# PCSK1 (Neuroendocrine convertase 1) in Sus scrofa

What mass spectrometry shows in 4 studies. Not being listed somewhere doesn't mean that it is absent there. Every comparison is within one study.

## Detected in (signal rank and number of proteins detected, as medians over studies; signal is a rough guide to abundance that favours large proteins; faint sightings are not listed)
* pituitary gland	no. 450 of 6400 (1 study)
* cerebrospinal fluid	no. 400 of 740 (1 study)
* pancreas	no. 1600 of 6500 (2 studies, 1300 to 1900)
* caudate nucleus	no. 1700 of 5100 (1 study)
* cerebral cortex	no. 2200 of 4600 (1 study)